EMD – Emerin, Sus scrofa [A0A0U2ETD0]

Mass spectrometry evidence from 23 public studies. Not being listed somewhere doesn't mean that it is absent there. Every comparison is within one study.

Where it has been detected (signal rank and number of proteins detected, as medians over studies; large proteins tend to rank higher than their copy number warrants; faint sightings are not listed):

- skeletal muscle | rank 240 of 780 (1 study)
- endometrium | rank 770 of 5100 (1 study)
- lung | rank 620 of 2800 (2 studies, 430 to 820)
- longissimus dorsi muscle | rank 920 of 5100 (1 study)
- pancreatic ductal organoids | rank 1400 of 8300 (1 study)
- glomerulus | rank 670 of 1400 (1 study)
- stomach fundus | rank 910 of 2400 (1 study)
- lung lower lobe | rank 1100 of 3200 (1 study)
- lung | rank 1200 of 4200 (2 studies, 1200 to 1300)
- IPEC-J2 cells (Sus scrofa with Salmonella enterica) | rank 870 of 2100 (1 study)
- duodenum | rank 1200 of 3500 (1 study)
- artery | rank 910 of 2100 (1 study)
- lung upper lobe | rank 1100 of 2900 (1 study)
- granulosa cells | rank 1100 of 3100 (1 study)
- heart | rank 990 of 2400 (1 study)
- liver | rank 1600 of 5600 (1 study)
- anterior pituitary cells | rank 1800 of 6400 (1 study)
- heart left ventricle | rank 1300 of 3500 (1 study)
- pituitary gland | rank 2000 of 6400 (1 study)
- IPEC-J2 cells | rank 1200 of 2000 (1 study)
- breast | rank 1200 of 2200 (1 study)
- airway leukocytes | rank 1400 of 2400 (1 study)
- stomach pylorus | rank 1600 of 3000 (1 study)
- pancreas | rank 2300 of 6500 (2 studies, 1300 to 3300)
- caudate nucleus | rank 2100 of 5100 (1 study)
- skeletal muscle | rank 1800 of 3000 (1 study)
- cecum | rank 2100 of 3500 (1 study)
- cerebral cortex | rank 2600 of 4600 (1 study)